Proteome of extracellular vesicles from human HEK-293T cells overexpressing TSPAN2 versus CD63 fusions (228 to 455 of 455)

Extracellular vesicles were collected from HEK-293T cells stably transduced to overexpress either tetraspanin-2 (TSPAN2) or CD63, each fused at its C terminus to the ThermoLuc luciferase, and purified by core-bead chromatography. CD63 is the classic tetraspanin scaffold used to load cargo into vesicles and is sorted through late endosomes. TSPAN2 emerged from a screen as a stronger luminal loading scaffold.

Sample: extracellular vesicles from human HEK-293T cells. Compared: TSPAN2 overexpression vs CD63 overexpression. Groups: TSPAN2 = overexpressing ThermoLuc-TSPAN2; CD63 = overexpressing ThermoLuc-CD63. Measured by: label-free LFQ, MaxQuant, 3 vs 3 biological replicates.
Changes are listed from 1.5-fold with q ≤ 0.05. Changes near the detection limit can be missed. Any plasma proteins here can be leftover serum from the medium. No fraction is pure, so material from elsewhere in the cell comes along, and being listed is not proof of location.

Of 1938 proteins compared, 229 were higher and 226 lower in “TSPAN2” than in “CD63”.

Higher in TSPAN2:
* PGK1 | 1.8x, 3/3 agree
* UTRN | 1.8x, 3/3 agree
* RSPRY1 | 1.8x, 3/3 agree
* ADD1 | 1.8x, 3/3 agree
* MSN | 1.8x, 3/3 agree
* ARHGEF10 | 1.8x, 3/3 agree
* STK25 | 1.8x, 3/3 agree
* MYO1B | 1.8x, 3/3 agree
* MARCKS | 1.8x, 3/3 agree
* LRRC1 | 1.8x, 3/3 agree
* FAM171A1 | 1.8x, 3/3 agree
* PLXNB2 | 1.8x, 3/3 agree
* NUMB | 1.8x, 3/3 agree
* TAOK1 | 1.8x, 3/3 agree
* LRFN1 | 1.8x, 3/3 agree
* TAOK2 | 1.8x, 3/3 agree
* MIF | 1.8x, 3/3 agree
* LRATD2 | 1.7x, 3/3 agree
* PDPK1/PDPK2P | 1.7x, 3/3 agree
* HPRT1 | 1.7x, 3/3 agree
* PIN4 | 1.7x, 3/3 agree
* DOCK11 | 1.7x, 3/3 agree
* NPEPPS | 1.7x, 3/3 agree
* CTNND1 | 1.7x, 3/3 agree
* ALDOA | 1.7x, 3/3 agree
* VCL | 1.7x, 3/3 agree
* WDR48 | 1.7x, 3/3 agree
* EPN1 | 1.7x, 3/3 agree
* CKB | 1.7x, 3/3 agree
* PKP4 | 1.7x, 3/3 agree
* GPRIN1 | 1.7x, 3/3 agree
* CNN3 | 1.7x, 3/3 agree
* PTPRG | 1.7x, 3/3 agree
* CNTN1 | 1.7x, 3/3 agree
* PLCH1 | 1.7x, 3/3 agree
* EPB41 | 1.7x, 3/3 agree
* STXBP2 | 1.7x, 3/3 agree
* IDH1 | 1.7x, 3/3 agree
* FAM171A2 | 1.7x, 3/3 agree
* WDR1 | 1.7x, 3/3 agree
* NCAM1 | 1.7x, 3/3 agree
* OBSL1 | 1.7x, 3/3 agree
* CYFIP1 | 1.7x, 3/3 agree
* PLS3 | 1.7x, 3/3 agree
* DIAPH2 | 1.7x, 3/3 agree
* PFN1 | 1.7x, 3/3 agree
* WDR20 | 1.7x, 3/3 agree
* PKP2 | 1.7x, 3/3 agree
* MYO1D | 1.7x, 3/3 agree
* ATP7A | 1.7x, 3/3 agree
* ENAH | 1.7x, 3/3 agree
* GPC4 | 1.7x, 3/3 agree
* CFL1 | 1.7x, 3/3 agree
* EFNB2 | 1.7x, 3/3 agree
* ACP1 | 1.7x, 3/3 agree
* PEBP1 | 1.7x, 3/3 agree
* STK26 | 1.7x, 3/3 agree
* DIRAS1 | 1.7x, 3/3 agree
* ARVCF | 1.7x, 3/3 agree
* PGM1 | 1.7x, 3/3 agree
* IQGAP2 | 1.7x, 3/3 agree
* EPB41L5 | 1.6x, 3/3 agree
* CA2 | 1.6x, 3/3 agree
* TMA7 | 1.6x, 3/3 agree
* HINT1 | 1.6x, 3/3 agree
* PITPNB | 1.6x, 3/3 agree
* AKR1A1 | 1.6x, 3/3 agree
* IL10RB | 1.6x, 3/3 agree
* SLC16A1 | 1.6x, 3/3 agree
* KRAS | 1.6x, 3/3 agree
* ACAT2 | 1.6x, 3/3 agree
* FSCN1 | 1.6x, 3/3 agree
* PLXNA1 | 1.6x, 3/3 agree
* EPB41L3 | 1.6x, 3/3 agree
* PAK4 | 1.6x, 3/3 agree
* MICA | 1.6x, 3/3 agree
* ABI1 | 1.6x, 3/3 agree
* DOCK9 | 1.6x, 3/3 agree
* PTK7 | 1.6x, 3/3 agree
* EXOC4 | 1.6x, 3/3 agree
* RHOA | 1.6x, 3/3 agree
* BOLA2 | 1.6x, 3/3 agree
* PPFIA1 | 1.6x, 3/3 agree
* FHL1 | 1.6x, 3/3 agree
* RAP1B/RAP1BL | 1.6x, 3/3 agree
* LAP3 | 1.6x, 3/3 agree
* BASP1 | 1.6x, 3/3 agree
* SLK | 1.6x, 3/3 agree
* GLO1 | 1.6x, 3/3 agree
* MTPN | 1.6x, 3/3 agree
* CSTB | 1.6x, 3/3 agree
* COL5A1 | 1.6x, 3/3 agree
* CD55 | 1.6x, 3/3 agree
* WASF2 | 1.6x, 3/3 agree
* ALCAM | 1.6x, 3/3 agree
* CNP | 1.6x, 3/3 agree
* MPP1 | 1.6x, 3/3 agree
* WARS1 | 1.6x, 3/3 agree
* PRDX1 | 1.6x, 3/3 agree
* GNAZ | 1.6x, 3/3 agree
* SMAD5 | 1.6x, 3/3 agree
* THOC3 | 1.6x, 3/3 agree
* PGD | 1.6x, 3/3 agree
* SMPDL3B | 1.6x, 3/3 agree
* EIF5A | 1.6x, 3/3 agree
* CCNYL1 | 1.6x, 3/3 agree
* ABI2 | 1.6x, 3/3 agree
* TSPAN15 | 1.5x, 3/3 agree
* VAT1 | 1.5x, 3/3 agree
* ZC3HAV1 | 1.5x, 3/3 agree
* PRNP | 1.5x, 2/2 agree
* CD276 | 1.5x, 3/3 agree
* CBR1 | 1.5x, 3/3 agree
* GPC6 | 1.5x, 3/3 agree
* ACTN1 | 1.5x, 3/3 agree
* LOXL2 | 1.5x, 3/3 agree
* ULBP3 | 1.5x, 3/3 agree
* ENPP1 | 1.5x, 3/3 agree
* UBTD2 | 1.5x, 3/3 agree
* ADSS2 | 1.5x, 3/3 agree
* CAPZA1/CAPZA2 | 1.5x, 3/3 agree
* ACTB | 1.5x, 3/3 agree
* INSR | 1.5x, 3/3 agree
* CCNY | 1.5x, 3/3 agree
* LRRC40 | 1.5x, 3/3 agree
* EHBP1 | 1.5x, 3/3 agree
* RAC3 | 1.5x, 3/3 agree
* LNPEP | 1.5x, 3/3 agree
* PGAM1/PGAM2 | 1.5x, 3/3 agree
* KLRG2 | 1.5x, 3/3 agree
* LRRC57 | 1.5x, 3/3 agree
* USP6NL | 1.5x, 3/3 agree
* ATP2B3 | 1.5x, 3/3 agree

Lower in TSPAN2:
* SNX33 | 1.9x, 3/3 agree
* LRRC59 | 1.9x, 3/3 agree
* DHX29 | 1.9x, 2/2 agree
* TGFBR1 | 1.9x, 3/3 agree
* STAM2 | 1.9x, 3/3 agree
* FTH1 | 1.9x, 3/3 agree
* TSPAN7 | 1.9x, 3/3 agree
* ACVR2A | 1.8x, 3/3 agree
* CLSTN1 | 1.8x, 3/3 agree
* NPM1 | 1.8x, 3/3 agree
* SERPINF1 | 1.8x, 3/3 agree
* LAMA3 | 1.8x, 3/3 agree
* PTGFRN | 1.8x, 3/3 agree
* RRAGC/RRAGD | 1.8x, 3/3 agree
* LAMA2 | 1.8x, 3/3 agree
* SLC23A2 | 1.8x, 3/3 agree
* SLC4A7 | 1.8x, 3/3 agree
* WDR46 | 1.8x, 3/3 agree
* RFC5 | 1.8x, 3/3 agree
* P4HB | 1.8x, 3/3 agree
* SSB | 1.8x, 3/3 agree
* TFRC | 1.8x, 3/3 agree
* BMPR2 | 1.7x, 3/3 agree
* NCL | 1.7x, 3/3 agree
* CST3 | 1.7x, 3/3 agree
* POSTN | 1.7x, 3/3 agree
* CCDC50 | 1.7x, 2/2 agree
* CPE | 1.7x, 2/2 agree
* TIMP3 | 1.7x, 3/3 agree
* AHCYL1 | 1.7x, 3/3 agree
* SYT1 | 1.7x, 3/3 agree
* MDK | 1.7x, 3/3 agree
* FERMT3 | 1.7x, 3/3 agree
* TMEM198 | 1.7x, 3/3 agree
* RNF149 | 1.7x, 3/3 agree
* HS6ST2 | 1.7x, 3/3 agree
* TRMT11 | 1.7x, 3/3 agree
* STUB1 | 1.7x, 3/3 agree
* RAB14 | 1.7x, 3/3 agree
* DIPK2A | 1.7x, 3/3 agree
* WDR82 | 1.7x, 3/3 agree
* NXF1 | 1.7x, 2/2 agree
* PLSCR1 | 1.7x, 3/3 agree
* DDR2 | 1.7x, 3/3 agree
* F1MLW7 | 1.6x, 3/3 agree
* SORT1 | 1.6x, 2/2 agree
* ARRDC4 | 1.6x, 2/2 agree
* CTSV | 1.6x, 3/3 agree
* CLU | 1.6x, 3/3 agree
* LRIG1 | 1.6x, 2/2 agree
* GJA1 | 1.6x, 3/3 agree
* VPS26A | 1.6x, 3/3 agree
* STX8 | 1.6x, 2/2 agree
* VPS28 | 1.6x, 3/3 agree
* NEDD4L | 1.6x, 3/3 agree
* TICAM2/TMED7 | 1.6x, 3/3 agree
* RHOU | 1.6x, 3/3 agree
* UTP18 | 1.6x, 3/3 agree
* PXDN | 1.6x, 3/3 agree
* PSMB5 | 1.6x, 3/3 agree
* F1MVK1 | 1.6x, 3/3 agree
* SEMA6A | 1.6x, 3/3 agree
* WDR36 | 1.6x, 3/3 agree
* EPHA4 | 1.6x, 3/3 agree
* NAP1L4 | 1.6x, 3/3 agree
* HNRNPUL1 | 1.6x, 3/3 agree
* PIK3C2A | 1.6x, 3/3 agree
* PNN | 1.6x, 3/3 agree
* STEAP3 | 1.5x, 3/3 agree
* HSPA5 | 1.5x, 3/3 agree
* CRTAP | 1.5x, 3/3 agree
* TOLLIP | 1.5x, 3/3 agree
* PTPN23 | 1.5x, 3/3 agree
* NOP56 | 1.5x, 3/3 agree
* P3H1 | 1.5x, 3/3 agree
* TM9SF3 | 1.5x, 3/3 agree
* DNAJC7 | 1.5x, 3/3 agree
* VPS29 | 1.5x, 3/3 agree
* BOP1 | 1.5x, 3/3 agree
* PWP2 | 1.5x, 2/2 agree
* SLC6A15 | 1.5x, 3/3 agree
* VPS37B | 1.5x, 3/3 agree
* ATP6V1H | 1.5x, 3/3 agree
* ATP6V1B2 | 1.5x, 3/3 agree
* ABHD17B | 1.5x, 3/3 agree
* NAPA | 1.5x, 3/3 agree
* SERINC5 | 1.5x, 3/3 agree
* AP3B1 | 1.5x, 3/3 agree
* EMILIN2 | 1.5x, 3/3 agree
* SET/SETSIP | 1.5x, 3/3 agree
* RAB7A | 1.5x, 3/3 agree
* GFPT1 | 1.5x, 3/3 agree
* ADGRE5 | 1.5x, 3/3 agree
* APOBEC3C | 1.5x, 3/3 agree
* FUCA2 | 1.5x, 3/3 agree